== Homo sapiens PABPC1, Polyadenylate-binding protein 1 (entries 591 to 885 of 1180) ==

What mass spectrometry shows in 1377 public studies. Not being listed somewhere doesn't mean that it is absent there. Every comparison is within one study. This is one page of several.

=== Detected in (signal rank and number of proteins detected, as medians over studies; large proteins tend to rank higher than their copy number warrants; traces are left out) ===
  tumor interstitial fluid	#410 of 2200 (1 study)
  carotid atherosclerotic plaque	#350 of 1600 (1 study)
  iPSC-derived skeletal muscle cells	#300 of 1200 (1 study)
  mitral valve	#470 of 3000 (1 study)
  hCMEC/D3 cells	#640 of 5500 (2 studies, 360 to 920)
  stratum corneum	#520 of 3500 (1 study)
  esophagus	#460 of 2800 (6 studies, 220 to 750)
  Huh7 cells (Homo sapiens with Poliovirus)	#370 of 1800 (1 study)
  proximal colon	#350 of 1600 (1 study)
  medulloblastoma	#770 of 7700 (2 studies, 190 to 1400)
  oral squamous cell carcinoma tissue	#360 of 1700 (1 study)
  dermis	#380 of 1800 (2 studies, 240 to 510)
  MM1 cells	#670 of 5600 (4 studies, 110 to 1500)
  iPSC-derived endothelial cells	#740 of 6700 (1 study)
  tumor-associated macrophages	#610 of 4700 (2 studies, 280 to 940)
  exocrine pancreas parenchyma	#450 of 2500 (1 study)
  endometrial organoids	#300 of 1100 (1 study)
  tonsil	#550 of 3600 (2 studies, 440 to 660)
  thyroid gland	#580 of 4000 (3 studies, 490 to 650)
  breast milk	#200 of 460 (1 study)
  cervical squamous cell carcinoma cells	#740 of 6300 (1 study)
  colon	#620 of 4300 (8 studies, middle half 390 to 1000)
  B cells	#500 of 2900 (3 studies, 460 to 980)
  hepatocyte spheroids	#550 of 3400 (2 studies, 450 to 650)
  U1 cells (Homo sapiens with Human immunodeficiency virus 1)	#760 of 6400 (1 study)
  frontal cortex	#600 of 3900 (4 studies, 350 to 940)
  meningioma	#380 of 1600 (2 studies, 260 to 510)
  monocyte-derived macrophages	#630 of 4300 (7 studies, 140 to 1200)
  frontal lobe	#520 of 3000 (1 study)
  sonicate fluid	#500 of 2700 (1 study)
  limbal epithelial stem cells	#620 of 4100 (1 study)
  high-grade glioma	#570 of 3500 (2 studies, 400 to 740)
  HFF cells infected with parasites (Toxoplasma gondii with Homo sapiens)	#620 of 4000 (1 study)
  prostate	#670 of 4700 (2 studies, 570 to 760)
  patient-derived tumoroids	#800 of 6600 (1 study)
  lung	#560 of 3200 (8 studies, middle half 320 to 660)
  myotubes	#500 of 2500 (3 studies, 340 to 750)
  brain	#670 of 4500 (4 studies, 510 to 1800)
  kidney cortex	#560 of 3100 (3 studies, 200 to 980)
  brown adipocytes	#560 of 3100 (1 study)
  osteoblasts	#860 of 7100 (1 study)
  kidney	#560 of 3100 (6 studies, 350 to 1200)
  teratoma	#600 of 3400 (1 study)
  macrophages	#620 of 3600 (2 studies, 400 to 830)
  stem cell-derived cardiomyocyte aggregates	#650 of 4000 (1 study)
  iPSC-derived midbrain dopaminergic neurons	#850 of 6800 (2 studies, 630 to 1100)
  neutrophils	#550 of 2800 (2 studies, 480 to 630)
  H292 cells	#420 of 1700 (1 study)
  CD4+ CAR-T cells	#740 of 5100 (1 study)
  HCT-15 cells	#800 of 5900 (2 studies, 140 to 1500)
  breast lobules	#310 of 900 (1 study)
  293T cells	#770 of 5400 (2 studies, 88 to 1500)
  adrenal medulla	#520 of 2400 (1 study)
  MCF7-TR cells	#380 of 1300 (1 study)
  blastocyst	#810 of 5800 (1 study)
  menstrual blood-derived mesenchymal stem cells	#380 of 1300 (1 study)
  PANC-1 and stellate cell co-culture	#500 of 2200 (1 study)
  lung adenocarcinoma cells	#800 of 5600 (3 studies, 320 to 1500)
  entorhinal cortex	#740 of 4800 (1 study)
  hippocampus	#690 of 4100 (4 studies, 400 to 1200)
  synovial membrane	#900 of 7000 (1 study)
  pericytes	#870 of 6500 (1 study)
  blood neutrophils	#680 of 3900 (8 studies, middle half 570 to 810)
  vagina (microbial community with Homo sapiens)	#250 of 520 (1 study)
  IMR-90 cells	#940 of 7500 (1 study)
  U-87 MG cells	#810 of 5400 (2 studies, 120 to 1500)
  subcutaneous adipose tissue	#690 of 3900 (3 studies, 400 to 770)
  bronchoalveolar lavage fluid	#480 of 1900 (4 studies, 350 to 620)
  gastric tumor tissue immune cells	#450 of 1600 (1 study)
  bone marrow mesenchymal stromal cells	#780 of 4800 (2 studies, 300 to 1300)
  bone marrow plasma cells	#710 of 3900 (1 study)
  HepaRG cells	#530 of 2200 (3 studies, 470 to 670)
  cerebellar cortex	#390 of 1100 (2 studies, 190 to 590)
  terminal ileum	#450 of 1500 (1 study)
  chorionic villi	#450 of 1500 (1 study)
  telencephalic organoids	#900 of 5900 (1 study)
  QBI-293 cells	#980 of 7000 (1 study)
  substantia nigra	#840 of 5000 (2 studies, 720 to 960)
  MO3.13 cells	#530 of 2000 (3 studies, 61 to 630)
  CHP-212 cells	#520 of 1900 (1 study)
  platelets	#700 of 3500 (5 studies, 290 to 870)
  thoracic aorta	#1000 of 6800 (1 study)
  retina	#780 of 4100 (2 studies, 590 to 970)
  ocular surface	#490 of 1600 (1 study)
  intestinal organoid monolayers (Homo sapiens with microbial community)	#990 of 6300 (1 study)
  3D intestinal model (Homo sapiens with Entamoeba histolytica)	#440 of 1200 (1 study)
  exocrine pancreas	#960 of 5800 (2 studies, 450 to 1500)
  urinary bladder	#850 of 4600 (1 study)
  gingival crevicular fluid (Homo sapiens with microbial community)	#630 of 2500 (1 study)
  pericytes (Homo sapiens with Human immunodeficiency virus 1 with Severe acute respiratory syndrome coronavirus 2)	#1000 of 6500 (1 study)
  blood serum	#400 of 980 (2 studies, 360 to 440)
  leukocytes	#380 of 880 (1 study)
  B-ALL cells	#550 of 1800 (1 study)
  olfactory mucosa	#750 of 3300 (1 study)
  cerebral cortex	#800 of 3700 (5 studies, 160 to 1000)
  Hs 766T cells	#680 of 2700 (1 study)
  pericytes (Homo sapiens with Severe acute respiratory syndrome coronavirus 2)	#1100 of 6500 (1 study)
  cartilage chondrocytes	#740 of 3100 (1 study)
  occipital cortex	#820 of 3800 (1 study)
  rectal cancer	#840 of 4000 (1 study)
  pancreatic stroma	#600 of 2000 (1 study)
  sputum	#580 of 1800 (1 study)
  ovary	#810 of 3600 (2 studies, 780 to 840)
  cerebellum	#820 of 3700 (5 studies, 520 to 1400)
  temporal artery	#880 of 4200 (1 study)
  anterior lens capsule	#1000 of 5500 (1 study)
  amniotic fluid cells	#720 of 2700 (1 study)
  CA1 region of hippocampus	#1000 of 5300 (1 study)
  saliva	#490 of 1200 (1 study)
  astrocytes (Homo sapiens with Severe acute respiratory syndrome coronavirus 2)	#1100 of 5600 (1 study)
  bile	#650 of 2000 (2 studies, 520 to 780)
  gastric tumor stroma	#570 of 1500 (1 study)
  tear fluid	#800 of 3000 (5 studies, 640 to 1200)
  temporal cortex	#1000 of 4800 (2 studies, 860 to 1200)
  gingival crevicular fluid	#440 of 880 (1 study)
  thrombus	#610 of 1800 (2 studies, 580 to 650)
  meninges	#770 of 2800 (2 studies, 280 to 1300)
  3D intestinal model	#480 of 1100 (1 study)
  right atrium	#1100 of 5200 (1 study)
  white matter	#830 of 3100 (4 studies, 510 to 1200)
  parietal cortex	#910 of 3700 (1 study)
  trigeminal ganglion	#720 of 2300 (1 study)
  temporal lobe	#930 of 3800 (1 study)
  nasal secretions	#560 of 1400 (1 study)
  bile duct	#1000 of 4600 (1 study)
  AMO-1 cells	#1100 of 5300 (1 study)
  intracellular in epithelial cells (Pseudomonas aeruginosa with Homo sapiens)	#990 of 4200 (1 study)
  HFFF-TERT fibroblasts (Homo sapiens with human cytomegalovirus)	#1200 of 5800 (1 study)
  astrocytes (Homo sapiens with Human immunodeficiency virus 1 with Severe acute respiratory syndrome coronavirus 2)	#1200 of 5600 (1 study)
  skeletal muscle organoids	#470 of 920 (1 study)
  sensorimotor cortex	#880 of 3200 (1 study)
  Huh7 cells (Homo sapiens with Severe acute respiratory syndrome coronavirus 2)	#1400 of 7600 (1 study)
  germinal vesicle oocytes	#1200 of 6000 (1 study)
  seminal vesicle	#670 of 1800 (1 study)
  anus	#800 of 2600 (1 study)
  skull	#910 of 3300 (1 study)
  visceral adipose tissue	#700 of 1900 (2 studies, 680 to 720)
  arterial media	#420 of 670 (1 study)
  neuroblastoma cells	#560 of 1200 (2 studies, 150 to 970)
  blood platelets	#830 of 2600 (4 studies, 770 to 950)
  placenta	#730 of 2000 (2 studies, 650 to 820)
  middle temporal gyrus	#940 of 3200 (1 study)
  olfactory bulb	#920 of 3000 (2 studies, 750 to 1100)
  293T cells (Homo sapiens with Severe acute respiratory syndrome coronavirus 2)	#1500 of 7600 (1 study)
  bone marrow-derived mesenchymal stromal cells	#440 of 650 (1 study)
  skeletal muscle	#960 of 3100 (6 studies, 670 to 1600)
  medulla oblongata	#940 of 2900 (1 study)
  tear fluid and conjunctival cells	#590 of 1100 (1 study)
  heart	#1100 of 3500 (4 studies, 880 to 1300)
  mammary gland	#570 of 950 (1 study)
  perirhinal cortex	#1300 of 4900 (1 study)
  occipital artery	#1200 of 4200 (1 study)
  sperm	#1100 of 3300 (6 studies, 320 to 1300)
  lymph node	#880 of 2000 (1 study)
  decidua	#870 of 1900 (1 study)
  tubulointerstitium	#720 of 1300 (1 study)
  surgical drain fluid	#830 of 1700 (1 study)
  muscle-tendon tissue	#1100 of 3000 (1 study)
  interventricular septum	#1500 of 5400 (1 study)
  amygdala	#860 of 1700 (1 study)
  urine	#1000 of 2300 (1 study)
  Hs68 cells	#720 of 1200 (1 study)
  infrarenal aorta	#1000 of 2300 (1 study)
  epiretinal membrane	#730 of 1200 (1 study)
  brainstem	#1400 of 4000 (1 study)
  skeletal muscle fibers	#1000 of 2200 (1 study)
  thyroid	#960 of 1900 (3 studies, 790 to 1000)
  drain fluid	#860 of 1500 (1 study)
  iPSC-derived neural stem cells (Homo sapiens with Zika virus)	#910 of 1500 (1 study)
  iPSC-derived neural stem cells (Homo sapiens with Dengue virus)	#910 of 1500 (1 study)
  naive B cells	#1000 of 1800 (1 study)
  iPSC-derived neural stem cells	#950 of 1500 (1 study)
  2-cell embryo	#1900 of 6100 (1 study)
  dermal interstitial fluid	#890 of 1300 (1 study)
  appendix	#1100 of 2000 (1 study)
  soleus muscle	#2000 of 5800 (1 study)
  heart left ventricle	#2300 of 6800 (2 studies, 1100 to 3500)
  myocardium	#1900 of 2800 (1 study)
  blood	#2100 of 3400 (1 study)

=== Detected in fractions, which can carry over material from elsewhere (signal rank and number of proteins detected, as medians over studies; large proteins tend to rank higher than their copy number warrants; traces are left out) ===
  HIPEC cells, extracellular vesicles (Homo sapiens with Human betaherpesvirus 5)	#5 of 2300 (1 study)
  HIPEC cells, extracellular vesicles	#5 of 2200 (1 study)
  LAPC-4 cells, extracellular vesicles	#26 of 5600 (1 study)
  HEK293T cells, microsomes	#65 of 6400 (1 study)
  fibroblasts, organelles	#100 of 6700 (1 study)
  fibroblasts, organelles (Homo sapiens with Murine respirovirus)	#100 of 6700 (1 study)
  rhabdomyosarcoma cells, membranes	#87 of 4500 (1 study)
  SW1353 cells, ribosomes	#26 of 360 (1 study)
  NCI-H358 cells in decellularized lung scaffold, extracellular matrix extract (Homo sapiens with Rattus norvegicus)	#76 of 3000 (1 study)
  KG-1a cells, SMA-resistant membranes	#75 of 2700 (1 study)
  engineered vascular tissue, soluble extract	#140 of 8100 (1 study)
  HEK293F cells, sucrose cushion pellet	#71 of 2000 (1 study)
  BLaER1 cells, chromatin	#110 of 4800 (1 study)
  naive pluripotent stem cells, chromatin	#120 of 5600 (1 study)
  MDA-MB-468 cells, culture medium	#81 of 2400 (1 study)
  H1975 cells, culture medium	#58 of 1200 (1 study)
  NCI-H358 tumoroids, extracellular matrix extract	#85 of 2500 (1 study)
  KU812 cells, RNA-binding proteome	#65 of 1400 (1 study)
  LS1034 cells, culture medium	#140 of 5700 (1 study)
  HEK293 cells, polysome fractions 11-20	#91 of 2300 (1 study)
  kidney organoids, cellular fraction	#120 of 4100 (1 study)
  fibroblasts, ribosomes	#39 of 400 (1 study)
  HCC4018 cells, culture medium	#79 of 1500 (1 study)
  MIA PaCa-2 cells, membranes	#99 of 2300 (1 study)
  H522 cells, culture medium	#74 of 1300 (1 study)
  HEK293 cells, polysome fractions 9-10	#110 of 2900 (1 study)
  Huh7 cells, cytoplasm	#180 of 5700 (1 study)
  HEK293F cells, cytoplasm	#180 of 5700 (1 study)
  PC-3 cells, membranes	#160 of 4600 (1 study)
  Jurkat cells, nucleus	#100 of 1900 (1 study)
  HCT116 cells, cytoplasm	#130 of 3000 (2 studies, 82 to 180)
  C-33 A cells, cytoplasm	#110 of 2300 (1 study)
  JEG-3 cells, extracellular vesicles (Homo sapiens with Zika virus)	#97 of 1600 (1 study)
  MCF-7 cells, extracellular vesicles	#94 of 1500 (2 studies, 68 to 120)
  K562 cells, NP-40-soluble fraction	#180 of 5400 (1 study)
  HEK293 cells, nucleoplasm	#160 of 4000 (1 study)
  mammary epithelial cells, ribosomes	#73 of 880 (1 study)
  H2228 cells, culture medium	#91 of 1300 (1 study)
  Huh7 cells, polysomes (Homo sapiens with Dengue virus)	#74 of 880 (1 study)
  Huh7 cells, polysomes (Homo sapiens with Zika virus)	#78 of 960 (1 study)
  NCI-H2081 cells, culture medium	#96 of 1400 (1 study)
  Huh7 cells, polysomes (Homo sapiens with Poliovirus)	#80 of 990 (1 study)
  HEK293T cells, FUS droplets	#120 of 2400 (1 study)
  Huh7 cells, polysomes	#81 of 990 (1 study)
  U2OS cells, microtubule-enriched residue	#140 of 2800 (1 study)
  H1703 cells, culture medium	#86 of 1100 (1 study)
  engineered vascular tissue, ECM-enriched extract (guanidine)	#240 of 7800 (1 study)
  HEK293 cells, cytosol	#160 of 3500 (1 study)
  pancreatic cancer cell lines, culture medium	#180 of 4100 (1 study)
  prostate cancer cells, culture medium	#170 of 3600 (2 studies, 160 to 190)
  HL-60 cells, nucleus	#110 of 1300 (1 study)
  trophectoderm stem cells, nanovesicles	#140 of 2100 (1 study)
  HCT116 cells, membranes	#170 of 3100 (2 studies, 160 to 180)
  fetal cortex cerebroids, cellular CHAPS-soluble fraction	#160 of 2700 (1 study)
  kidney organoids, extracellular matrix	#180 of 3500 (1 study)
  JEG-3 cells, extracellular vesicles	#130 of 1600 (1 study)
  HCT116 cells, nucleus	#170 of 2700 (3 studies, 110 to 650)
  HEK293 cells, Sarkosyl-soluble fraction	#190 of 3300 (1 study)
  LN-308 cells, culture medium	#110 of 1100 (1 study)
  virions (Zaire ebolavirus with Homo sapiens)	#200 of 3300 (1 study)
  MDA-MB-231 cells, sheddome supernatant	#160 of 2100 (1 study)
  HBEC34-KT cells, culture medium	#130 of 1400 (1 study)
  Expi293F cells, ribosomes	#72 of 410 (1 study)
  lung cancer cell lines, culture medium	#230 of 4100 (1 study)
  PC-3 cells, extracellular vesicles	#220 of 3600 (1 study)
  colorectal cancer cell lines, culture medium	#230 of 4100 (1 study)
  breast cancer cell lines, culture medium	#140 of 1500 (1 study)
  PANC-1 cells, culture medium	#200 of 2800 (1 study)
  K562 cells, lysosomal insoluble fraction	#230 of 3600 (1 study)
  HUVEC, culture medium	#220 of 3100 (1 study)
  MOLM-14 cells, extracellular vesicles	#210 of 2800 (1 study)
  A431 cells, culture medium	#130 of 1100 (1 study)
  HCT116 cells, culture medium	#200 of 2500 (1 study)
  MOLM-13 cells, mitochondria	#180 of 2100 (1 study)
  primary NK cells, extracellular vesicles	#170 of 1700 (1 study)
  A549 cells, early endosomes (Homo sapiens with Influenza A virus)	#350 of 7400 (1 study)
  HEK293F cells, cytosol	#220 of 2900 (1 study)
  MDS-L cells, nucleus	#200 of 2400 (1 study)
  A549 cells, culture medium	#220 of 2900 (2 studies, 210 to 240)
  HEK293T cells, extracellular vesicles	#240 of 3100 (2 studies, 210 to 270)
  H69AR cells, membranes	#120 of 830 (1 study)
  SK-BR-3 cells, membranes	#220 of 2500 (1 study)
  U2OS cells, chromatin	#260 of 3600 (2 studies, 210 to 310)
  breast cancer bone metastatic cells, Dact1 condensates	#140 of 1100 (1 study)
  16HBE14o- cells, microvesicles	#270 of 3800 (1 study)
  BEAS-2B cells, cytoplasm	#280 of 3800 (1 study)
  HL-60 cells, SMA-resistant membranes	#170 of 1400 (1 study)
  SiHa cells, cytoplasm	#210 of 2200 (1 study)
  pancreatic ductal adenocarcinoma cells, secretome	#260 of 3100 (1 study)
  brain microvascular endothelial cells, culture medium	#190 of 1700 (1 study)
  HEK293 cells, culture medium	#240 of 2500 (1 study)
  HepG2 cells, mitochondria	#190 of 1700 (1 study)
  induced pluripotent stem cells, culture medium	#190 of 1600 (1 study)
  iPSC-derived cardiac fibroblast matrix, decellularized extracellular matrix	#360 of 5700 (1 study)
  LNCaP cells, extracellular vesicles	#300 of 3800 (1 study)
  H1299 cells, nuclear inclusions	#280 of 3300 (1 study)
  SW1573 cells, culture medium	#150 of 970 (1 study)
  Caco-2 cells, culture medium	#220 of 2000 (1 study)
  MIA PaCa-2 cells, culture medium	#210 of 1800 (2 studies, 200 to 220)
  breast fibroblasts, extracellular vesicles	#220 of 1900 (1 study)
  iPSC-derived cortical neurons, insoluble fraction	#290 of 3200 (1 study)
  MDA-MB-231 cells, culture medium	#240 of 2300 (4 studies, 120 to 420)
  PNT2 cells, membranes	#280 of 3000 (1 study)
  fibroblasts, nucleus	#410 of 6600 (1 study)
  SH-SY5Y cells, extracellular neuromelanin-like granules	#220 of 1900 (1 study)
  keratinocytes, integrin adhesion complexes	#200 of 1500 (1 study)
  H1650 cells, culture medium	#140 of 730 (1 study)
  A549 cells, late endosomes (Homo sapiens with Influenza A virus)	#460 of 7200 (1 study)
  fibroblasts, nucleus (Homo sapiens with Murine respirovirus)	#440 of 6600 (1 study)
  trophectoderm stem cells, extracellular vesicles	#260 of 2300 (1 study)
  AC16 cells, extracellular vesicles	#240 of 2000 (1 study)
  MDA-MB-231 cells, nucleus	#370 of 4600 (1 study)
  HBEC3-KT cells, culture medium	#120 of 460 (1 study)
  HEK293T cells, lysosomes	#290 of 2700 (1 study)
  cancer-associated fibroblasts, culture medium	#360 of 4100 (1 study)
  salivary pellicle, pellicle	#120 of 430 (1 study)